## CHLRE_06g310100v5 (1 of 104) 2.7.11.25 - Mitogen-activated protein kinase kinase kinase / MLTK in Chlamydomonas reinhardtii

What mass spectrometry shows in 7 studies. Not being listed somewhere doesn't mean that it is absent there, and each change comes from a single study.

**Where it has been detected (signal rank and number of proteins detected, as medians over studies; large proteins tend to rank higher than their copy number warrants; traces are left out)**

• cultured cells — #2000 of 3500 (6 studies, 920 to 2600)

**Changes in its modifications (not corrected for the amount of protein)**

• S344 phosphorylation (CHLRE_06g310100v5): Chlamydomonas reinhardtii cells grown photoautotrophically in TP medium (strains CC-124, CC-125 and CC-4375 IFT46::YFP) | high light for 24 h vs normal light | 3.9-fold higher (n=12)
• S349 phosphorylation (CHLRE_06g310100v5): Chlamydomonas reinhardtii cells grown photoautotrophically in TP medium (strains CC-124, CC-125 and CC-4375 IFT46::YFP) | high light for 24 h vs normal light | 3.6-fold lower (n=12)
• S350 phosphorylation (CHLRE_06g310100v5): Chlamydomonas reinhardtii cells grown photoautotrophically in TP medium (strains CC-124, CC-125 and CC-4375 IFT46::YFP) | high light for 24 h vs normal light | 3.8-fold lower (n=12)
• S351 phosphorylation (CHLRE_06g310100v5): Chlamydomonas reinhardtii cells grown photoautotrophically in TP medium (strains CC-124, CC-125 and CC-4375 IFT46::YFP) | high light for 24 h vs normal light | 3.5-fold lower (n=12)
• S89 phosphorylation (CHLRE_06g310100v5): Chlamydomonas reinhardtii cells grown photoautotrophically in TP medium (strains CC-124, CC-125 and CC-4375 IFT46::YFP) | high light for 24 h vs normal light | 2-fold higher (n=12)
• S960 phosphorylation (CHLRE_06g310100v5): Chlamydomonas reinhardtii cells grown photoautotrophically in TP medium (strains CC-124, CC-125 and CC-4375 IFT46::YFP) | high light for 24 h vs normal light | 2.8-fold higher (n=12)